**Staphylococcus aureus Pyruvate dehydrogenase E1 component subunit alpha (pdhA)**

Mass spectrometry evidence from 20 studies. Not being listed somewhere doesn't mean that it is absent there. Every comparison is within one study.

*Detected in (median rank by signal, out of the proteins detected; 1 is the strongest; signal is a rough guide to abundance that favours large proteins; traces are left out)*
cultured cells; #42 of 1300 (14 studies, middle half 27 to 60)

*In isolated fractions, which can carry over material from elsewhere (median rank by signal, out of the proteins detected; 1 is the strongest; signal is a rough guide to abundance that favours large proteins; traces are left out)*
cultured cells, cytoplasm; #8 of 730 (1 study)
cultured cells, cell surface; #48 of 560 (1 study)
cultured cells, insoluble fraction; #66 of 600 (1 study)
cultured cells, culture medium; #130 of 950 (2 studies, 120 to 130)

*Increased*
monensin-resistant mutant 2 vs susceptible parent strain, in Staphylococcus aureus USA300 JE2 strains grown in Mueller-Hinton broth: 1.3× (n=2)
monensin-resistant mutant 4 vs susceptible parent strain, in Staphylococcus aureus USA300 JE2 strains grown in Mueller-Hinton broth: 1.3× (n=2)

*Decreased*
SS1045B (0.5 uM, 18 h) vs DMSO vehicle, in culture supernatant (secretome) of methicillin-resistant Staphylococcus aureus MRSA-1369 grown in chemically defined medium: 1.3× (n=3)

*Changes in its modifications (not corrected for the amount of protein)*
S213 phosphorylation (Q2FZG4): stp deletion vs wild type, in Staphylococcus aureus cultures exposed to acidic DMEM: quantified only in wild type (n=4)